**I79_012577 – Heterogeneous nuclear ribonucleoprotein H, Cricetulus griseus**

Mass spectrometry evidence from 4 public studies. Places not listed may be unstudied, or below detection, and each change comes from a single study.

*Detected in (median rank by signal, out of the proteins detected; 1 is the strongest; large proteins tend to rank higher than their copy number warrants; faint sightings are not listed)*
• CHO-K1 cells  no. 780 of 4400 (3 studies, 150 to 1600)
• CHO-K1GS cells  no. 1900 of 4700 (1 study)

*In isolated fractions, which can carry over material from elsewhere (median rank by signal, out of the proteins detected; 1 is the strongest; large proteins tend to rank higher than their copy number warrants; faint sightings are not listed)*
• CHO cells, subcellular fractions pooled  no. 810 of 4600 (1 study)